Title: ANXA4 Annexin, Macaca fascicularis [A0A2K5TSU0]

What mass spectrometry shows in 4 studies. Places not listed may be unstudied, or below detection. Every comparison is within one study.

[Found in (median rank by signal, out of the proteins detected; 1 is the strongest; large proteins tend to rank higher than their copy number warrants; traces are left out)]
- liver; no. 680 of 4300 (1 study)
- spinal cord; no. 960 of 5200 (1 study)
- cerebral cortex; no. 1400 of 5300 (1 study)
- sperm; no. 790 of 1500 (1 study)

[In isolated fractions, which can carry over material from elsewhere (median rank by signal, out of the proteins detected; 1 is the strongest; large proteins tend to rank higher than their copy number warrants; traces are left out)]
- cerebral cortex, synaptosomes; no. 1800 of 7900 (1 study)